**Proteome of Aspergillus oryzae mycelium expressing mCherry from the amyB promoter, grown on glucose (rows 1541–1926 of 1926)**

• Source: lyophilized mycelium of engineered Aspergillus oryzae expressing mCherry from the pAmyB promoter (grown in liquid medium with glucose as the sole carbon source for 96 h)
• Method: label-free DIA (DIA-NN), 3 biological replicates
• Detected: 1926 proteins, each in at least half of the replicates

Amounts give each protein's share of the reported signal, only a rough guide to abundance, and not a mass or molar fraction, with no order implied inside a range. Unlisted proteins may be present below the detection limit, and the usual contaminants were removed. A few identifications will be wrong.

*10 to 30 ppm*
MFS efflux transporter aclA (aclA); Dehydrogenase aclE (aclE); Alkaline protease 1 (alp1); DNA, SC001 (AO090001000150); PKS_ER domain-containing protein (AO090001000264); guanosine-diphosphatase (AO090001000329); Protein kinase domain-containing protein (AO090001000366); Mitochondrial-processing peptidase subunit alpha (AO090001000377); DNA, SC001 (AO090001000406); Non-specific serine/threonine protein kinase (AO090001000439); Neutral ceramidase (AO090001000449); DNA, SC001 (AO090001000455); Vacuolar protein sorting-associated protein 74 (AO090001000462); FAD-binding FR-type domain-containing protein (AO090001000571); DNA, SC001 (AO090001000590); AMP_N domain-containing protein (AO090001000597); DNA, SC001 (AO090001000663).
DNA, SC001 (AO090001000665); DNA, SC001 (AO090001000669); DNA, SC001 (AO090001000672); DNA, SC001 (AO090001000725); Ubiquitin-like modifier-activating enzyme ATG7 (AO090001000744); DNA, SC001 (AO090001000747); Replication protein A subunit (AO090001000751); NADH-ubiquinone oxidoreductase chain 4 (AO090002_m0450); DNA, SC003 (AO090003000070); DNA, SC003 (AO090003000085); Zn(2)-C6 fungal-type domain-containing protein (AO090003000160); DNA, SC003 (AO090003000168); DNA, SC003 (AO090003000183); DNA, SC003 (AO090003000253); Pr_beta_C domain-containing protein (AO090003000295); W2 domain-containing protein (AO090003000364); Catalase domain-containing protein (AO090003000380).
DLH domain-containing protein (AO090003000393); DNA, SC003 (AO090003000398); LNS2 domain-containing protein (AO090003000481); DNA, SC003 (AO090003000544); 4a-hydroxytetrahydrobiopterin dehydratase (AO090003000574); DNA, SC003 (AO090003000583); CCHC-type domain-containing protein (AO090003000633); Mid2 domain-containing protein (AO090003000648); DNA, SC003 (AO090003000675); ribonuclease T2 (AO090003000677); DNA, SC003 (AO090003000741); DNA, SC003 (AO090003000743); SAM domain-containing protein (AO090003000834); ADH_zinc_N domain-containing protein (AO090003000888); Ribosomal_S7 domain-containing protein (AO090003000921); glucan endo-1,3-beta-D-glucosidase (AO090003000923); Signal recognition particle subunit SRP68 (AO090003000956).
AB hydrolase-1 domain-containing protein (AO090003000960); Ribosomal_L2_C domain-containing protein (AO090003000992); TPR_REGION domain-containing protein (AO090003000997); Nudix hydrolase domain-containing protein (AO090003001019); non-specific serine/threonine protein kinase (AO090003001025); DNA, SC003 (AO090003001031); Vacuolar protein sorting-associated protein (AO090003001064); Rab-GAP TBC domain-containing protein (AO090003001152); Very-long-chain (3R)-3-hydroxyacyl-CoA dehydratase (AO090003001195); Hsp90 chaperone protein kinase-targeting subunit (AO090003001231); DNA, SC003 (AO090003001244); DNA, SC005 (AO090005000078); DNA, SC005 (AO090005000082); Large ribosomal subunit protein mL50 (AO090005000091); Small ribosomal subunit protein mS29 (AO090005000128); DNA, SC005 (AO090005000375); DNA, SC005 (AO090005000411).
DNA, SC005 (AO090005000509); AcetylCoA_hyd_C domain-containing protein (AO090005000588); PCI domain-containing protein (AO090005000595); AA_TRNA_LIGASE_II domain-containing protein (AO090005000706); DNA, SC005 (AO090005000720); DNA, SC005 (AO090005000807); Brix domain-containing protein (AO090005000878); Presequence translocated-associated motor subunit PAM17 (AO090005000904); Sidoreflexin (AO090005001008); DNA, SC005 (AO090005001035); DNA, SC005 (AO090005001095); Ubiquitin carboxyl-terminal hydrolase (AO090005001099); DNA, SC005 (AO090005001105); CDP-diacylglycerol--inositol 3-phosphatidyltransferase (AO090005001121); DNA, SC005 (AO090005001226); AMMECR1 domain-containing protein (AO090005001295); C-CAP/cofactor C-like domain-containing protein (AO090005001346).
DNA, SC005 (AO090005001389); TLDc domain-containing protein (AO090005001394); DNA, SC005 (AO090005001435); FAA_hydrolase domain-containing protein (AO090005001464); WD_REPEATS_REGION domain-containing protein (AO090005001532); ENTH domain-containing protein (AO090005001540); DNA, SC005 (AO090005001603); Delta-aminolevulinic acid dehydratase (AO090005001652); DNA, SC009 (AO090009000025); HpcH_HpaI domain-containing protein (AO090009000285); TATA-binding protein-associated factor mot1 (AO090009000349); OBG-type G domain-containing protein (AO090009000385); Importin N-terminal domain-containing protein (AO090009000419); DNA, SC009 (AO090009000471); CP-type G domain-containing protein (AO090009000595); ThiF domain-containing protein (AO090009000648); DNA, SC009 (AO090009000651).
DNA, SC009 (AO090009000677); FSH1 domain-containing protein (AO090010000069); N-acetyltransferase domain-containing protein (AO090010000153); DNA helicase (AO090010000439); DNA, SC010 (AO090010000485); Carboxypeptidase (AO090010000534); DNA, SC010 (AO090010000617); FAA_hydrolase domain-containing protein (AO090010000659); A_deaminase domain-containing protein (AO090010000778); Protein kinase domain-containing protein (AO090011000088); DNA, SC011 (AO090011000165); Cystathionine beta-lyase (AO090011000323); Protein kinase domain-containing protein (AO090011000341); DNA, SC011 (AO090011000362); Signal recognition particle subunit SRP14 (AO090011000469); General negative regulator of transcription subunit (AO090011000479); Prefoldin subunit 3 (AO090011000499).
NAD(P)-bd_dom domain-containing protein (AO090011000619); Arf-GAP domain-containing protein (AO090011000652); DNA, SC011 (AO090011000655); DNA, SC011 (AO090011000667); TMP-TENI domain-containing protein (AO090011000799); DHFR domain-containing protein (AO090011000807); Peptidyl-prolyl cis-trans isomerase (AO090011000848); DNA, SC012 (AO090012000066); DNA, SC012 (AO090012000154); HORMA domain-containing protein (AO090012000223); Radical_SAM domain-containing protein (AO090012000266); TP_methylase domain-containing protein (AO090012000475); DNA-directed RNA polymerase subunit (AO090012000486); Tubulin gamma chain (AO090012000540); DNA, SC012 (AO090012000556); DNA, SC012 (AO090012000564); Tyrosinase_Cu-bd domain-containing protein (AO090012000590).
CULLIN_2 domain-containing protein (AO090012000597); DNA, SC012 (AO090012000806); Protein kinase domain-containing protein (AO090012000858); WD_REPEATS_REGION domain-containing protein (AO090012000914); AB hydrolase-1 domain-containing protein (AO090012000942); S4 RNA-binding domain-containing protein (AO090012000950); DNA, SC012 (AO090012000973); Selenoprotein O (AO090012001016); DNA, SC020 (AO090020000016); DNA, SC020 (AO090020000066); DNA, SC020 (AO090020000085); Dolichyl-phosphate-mannose--protein mannosyltransferase (AO090020000105); DNA, SC020 (AO090020000350); DNA, SC020 (AO090020000527); DNA, SC020 (AO090020000537); DNA, SC020 (AO090020000562); DNA, SC020 (AO090020000576).
DNA, SC020 (AO090020000578); RNase III domain-containing protein (AO090020000599); DNA, SC023 (AO090023000044); DNA, SC023 (AO090023000071); DUF2428 domain-containing protein (AO090023000134); PX domain-containing protein (AO090023000164); DNA, SC023 (AO090023000241); Guanine deaminase (AO090023000256); DNA, SC023 (AO090023000532); Sm domain-containing protein (AO090023000797); DNA, SC023 (AO090023000901); DNA, SC023 (AO090023000945); Large ribosomal subunit protein uL3m (AO090023000997); Serine/threonine-protein kinase RIO1 (AO090026000135); RPOLD domain-containing protein (AO090026000228); DNA, SC026 (AO090026000325); RPOLD domain-containing protein (AO090026000333).
Bms1-type G domain-containing protein (AO090026000346); Protein-serine/threonine kinase (AO090026000452); DNA, SC026 (AO090026000457); TPR_REGION domain-containing protein (AO090026000459); DnaJ homolog 1, mitochondrial (AO090026000471); DNA, SC026 (AO090026000476); DNA, SC026 (AO090026000477); DNA, SC026 (AO090026000487); DNA, SC026 (AO090026000552); DNA, SC026 (AO090026000602); S5 DRBM domain-containing protein (AO090026000677); DAO domain-containing protein (AO090026000714); Pyridox_oxase_2 domain-containing protein (AO090026000752); IGR domain-containing protein (AO090026000843); Diacylglycerol O-acyltransferase (AO090026000845); Cation_ATPase_N domain-containing protein (AO090038000088); DNA, SC038 (AO090038000269).
GOLD domain-containing protein (AO090038000276); Aminomethyltransferase (AO090038000338); WD_REPEATS_REGION domain-containing protein (AO090038000349); DNA, SC038 (AO090038000367); Pre-mRNA-splicing factor CLF1 (AO090038000411); Nuclear pore complex protein Nup85 (AO090038000573); zf-Mss51 domain-containing protein (AO090038000623); 60S ribosome subunit biogenesis protein NIP7 (AO090102000114); DNA, SC102 (AO090102000152); DNA, SC102 (AO090102000352); Ribokinase (AO090102000368); Serine/threonine-protein phosphatase 2A 56 kDa regulatory subunit (AO090102000371); DUF3395 domain-containing protein (AO090102000505); DNA, SC102 (AO090102000535); Terpene cyclase/mutase family member (AO090102000611); Cyclin-dependent kinases regulatory subunit (AO090103000006); DNA, SC103 (AO090103000048).
cystathionine gamma-lyase (AO090103000051); Acyl-CoA desaturase (AO090103000283); Kinesin-like protein (AO090103000408); Calcium-binding protein NCS-1 (AO090103000413); DNA, SC113 (AO090113000104); ANK_REP_REGION domain-containing protein (AO090120000078); Phospholipid-transporting ATPase (AO090120000088); MADS-box domain-containing protein (AO090120000095); DNA, SC113 (AO090120000113); DNA, SC113 (AO090120000136); DNA, SC113 (AO090120000140); DNA, SC113 (AO090120000194); 3-hydroxy-3-methylglutaryl coenzyme A reductase (AO090120000217); DNA, SC113 (AO090120000271); RIO domain-containing protein (AO090120000291); Hydroxymethylbilane synthase (AO090120000294); Dynein heavy chain, cytoplasmic (AO090120000298).
WD_REPEATS_REGION domain-containing protein (AO090120000302); Fe2OG dioxygenase domain-containing protein (AO090120000371); DNA, SC113 (AO090120000399); Large ribosomal subunit protein uL4m (AO090120000412); Kinesin motor domain-containing protein (AO090120000460); Large ribosomal subunit protein mL67 (AO090120000478); DNA, SC113 (AO090120000485); Thioredoxin (AO090124000008); DNA, SC138 (AO090138000043); DNA, SC138 (AO090138000075); APH domain-containing protein (AO090138000133); Protein kinase domain-containing protein (AO090138000188); DNA, SC206 (AO090206000002); DNA, SC206 (AO090206000003); Nuclear pore protein (AO090206000014); AP-2 complex subunit alpha (AO090206000061); TPR_REGION domain-containing protein (AO090673000003).
CBFD_NFYB_HMF domain-containing protein (AO090701000005); DNA, SC111 (AO090701000081); Calcineurin subunit B (AO090701000094); ABC1 domain-containing protein (AO090701000100); DNA, SC111 (AO090701000137); SRP54 domain-containing protein (AO090701000163); MFS domain-containing protein (AO090701000182); AB hydrolase-1 domain-containing protein (AO090701000235); Arf-GAP domain-containing protein (AO090701000265); S-(hydroxymethyl)glutathione dehydrogenase (AO090701000373); DNA, SC111 (AO090701000436); DNA, SC111 (AO090701000577); UBIQUITIN_CONJUGAT_2 domain-containing protein (AO090701000588); Nudix hydrolase domain-containing protein (AO090701000748); DNA, SC111 (AO090701000765); Carrier domain-containing protein (AO090701000831); Nitrogen regulatory protein areA (areA).
Amino-acid acetyltransferase, mitochondrial (arg2); Short chain dehydrogenase/reductase astE (astEA); CCR4-Not complex 3'-5'-exoribonuclease subunit Ccr4 (ccr4); Chitin synthase Y (chsY); 2-methoxy-6-polyprenyl-1,4-benzoquinol methylase, mitochondrial (COQ5); Chitin synthase A (csmA); Riboflavin kinase (fmn1); Putative transcription factor kapC (kapC); DNA replication licensing factor MCM7 (MCM7); Elongation factor G, mitochondrial (mef1); ATP-dependent RNA helicase mrh4, mitochondrial (mrh4); RNA cytidine acetyltransferase (NAT10); Protein pbn1 (pbn1); Endopolygalacturonase I (pgaI); Protein arginine N-methyltransferase 2 (rmt2); Signal peptidase complex catalytic subunit sec11 (sec11).

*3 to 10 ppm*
Aspirochlorine biosynthesis protein N (aclN); O-methyltransferase aclU (aclU); NAD(P)-bd_dom domain-containing protein (AO090001000203); DNA, SC001 (AO090001000581); Ubiquitin carboxyl-terminal hydrolase (AO090001000752); SH3 domain-containing protein (AO090003000147); Arf-GAP domain-containing protein (AO090003000156); RFX-type winged-helix domain-containing protein (AO090003000158); DNA, SC003 (AO090003000175); CRAL_TRIO_N domain-containing protein (AO090003000387); DNA, SC003 (AO090003000421); TPR_MLP1_2 domain-containing protein (AO090003000437); DNA, SC003 (AO090003000532); Branchpoint-bridging protein (AO090003000632); Arginase (AO090003000697); DNA, SC003 (AO090003000840); Urease (AO090003000879); PLCXc domain-containing protein (AO090003001009).
DNA, SC003 (AO090003001117); ABC multidrug transporter MDR2 (AO090003001232); DNA, SC005 (AO090005000072); DNA, SC005 (AO090005000085); DNA, SC005 (AO090005000159); DNA, SC005 (AO090005000231); TPR_REGION domain-containing protein (AO090005000429); DNA, SC005 (AO090005000577); HDAC_interact domain-containing protein (AO090005000589); 2-hydroxyacyl-CoA lyase (AO090005000624); Phos_pyr_kin domain-containing protein (AO090005000781); AB hydrolase-1 domain-containing protein (AO090005000858); Glyoxalase-like_dom domain-containing protein (AO090005001321); Isocitrate lyase (AO090009000219); DNA, SC009 (AO090009000235); Chromosome disjunction protein 3 (AO090009000426); 5-aminolevulinate synthase (AO090009000630); SMI1_KNR4 domain-containing protein (AO090009000686).
DNA, SC010 (AO090010000445); 1,3-beta-glucanosyltransferase (AO090010000654); DNA, SC011 (AO090011000360); HTH APSES-type domain-containing protein (AO090011000905); PC4 domain-containing protein (AO090011000947); VWFA domain-containing protein (AO090012000427); Phosphatidate cytidylyltransferase, mitochondrial (AO090012000452); Methyltransf_25 domain-containing protein (AO090012000571); Helicase ATP-binding domain-containing protein (AO090012000584); DNA, SC012 (AO090012000809); tRNA ligase (AO090012000873); Protein kinase domain-containing protein (AO090012000907); cystathionine gamma-synthase (AO090020000019); Phospholipase (AO090020000034); ABC1 domain-containing protein (AO090020000131); Abhydrolase_3 domain-containing protein (AO090020000199); RRM domain-containing protein (AO090020000304); Putative_PNPOx domain-containing protein (AO090020000331).
NMO domain-containing protein (AO090020000590); FAD-binding PCMH-type domain-containing protein (AO090020000650); DUF2235 domain-containing protein (AO090023000064); DNA, SC023 (AO090023000193); TLC domain-containing protein (AO090023000242); Nudix hydrolase domain-containing protein (AO090023000429); DNA, SC023 (AO090023000478); AA_TRNA_LIGASE_II domain-containing protein (AO090023000726); cobW domain-containing protein (AO090023000772); Protein farnesyltransferase/geranylgeranyltransferase type-1 subunit alpha (AO090023000791); DNA, SC023 (AO090023000870); DNA, SC023 (AO090023000998); Structural maintenance of chromosomes protein (AO090026000553); Nuclear pore complex protein (AO090038000325); DNA, SC038 (AO090038000421); DNA, SC038 (AO090038000624); DNA, SC102 (AO090102000079); DNA, SC102 (AO090102000156).
WW domain-containing protein (AO090102000585); Pyr_redox_2 domain-containing protein (AO090120000077); DNA, SC113 (AO090120000096); S1-like domain-containing protein (AO090120000318); XPGN domain-containing protein (AO090120000342); tRNA pseudouridine(55) synthase (AO090120000348); DNA, SC113 (AO090120000352); DNA, SC113 (AO090120000385); Ribosome assembly factor mrt4 (AO090120000495); DNA, SC206 (AO090206000019); DNA, 47Q_0172 (AO090672000002); DNA, SC111 (AO090701000052); DNA, SC111 (AO090701000067); DNA, SC111 (AO090701000132); DNA, SC111 (AO090701000277); Carboxylic ester hydrolase (AO090701000324); FSH1 domain-containing protein (AO090701000405); DNA, SC111 (AO090701000601).
DNA, SC111 (AO090701000742); DNA, SC111 (AO090701000753); YjeF N-terminal domain-containing protein (AO090701000757); DNA, SC111 (AO090701000813); Protein cft1 (cft1); mRNA cleavage and polyadenylation factor clp1 (clp1); Cyanate hydratase (cyn1); Flap endonuclease 1 (FEN1); Hsp70 nucleotide exchange factor fes1 (fes1); Pheromone-processing carboxypeptidase kex1 (kex1); Lysophospholipase nte1 (nte1); Aspergillopepsin-1 (pepA); mRNA 3'-end-processing protein rna14 (rna14).

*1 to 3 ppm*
Protein kinase domain-containing protein (AO090003000049); DNA-directed RNA polymerase subunit beta (AO090003000096); AB hydrolase-1 domain-containing protein (AO090003001426); Aamy domain-containing protein (AO090003001500); DNA, SC012 (AO090012000802); DNA, SC012 (AO090012000823); PP28 domain-containing protein (AO090020000037); DNA, SC020 (AO090020000133).
Protein kinase domain-containing protein (AO090023000312); DNA, SC102 (AO090102000538); Cytochrome c heme lyase (AO090206000030); AMPKBI domain-containing protein (AO090701000098).